## RPLP2 – Uncharacterized protein, Canis lupus [E2R9Y9]

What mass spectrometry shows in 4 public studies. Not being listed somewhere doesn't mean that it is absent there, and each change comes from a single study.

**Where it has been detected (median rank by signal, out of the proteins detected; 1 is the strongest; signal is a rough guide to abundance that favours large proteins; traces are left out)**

endothelial colony-forming cells: rank 120 of 7200 (1 study)
MDCK cells (Canis lupus familiaris with Influenza A virus): rank 770 of 1300 (1 study)
SI-6 cells (Canis lupus familiaris with Influenza A virus): rank 860 of 1300 (1 study)

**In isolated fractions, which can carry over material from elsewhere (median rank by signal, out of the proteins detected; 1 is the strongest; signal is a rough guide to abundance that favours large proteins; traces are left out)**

dog uterine stromal cells, extracellular vesicles: rank 160 of 2200 (1 study)
cecum, mucus: rank 200 of 2700 (1 study)
duodenum, mucus: rank 340 of 3300 (1 study)
distal colon, mucus: rank 410 of 3600 (1 study)
ileum, mucus: rank 430 of 3100 (1 study)
proximal colon, mucus: rank 480 of 3200 (1 study)
jejunum, mucus: rank 510 of 3500 (1 study)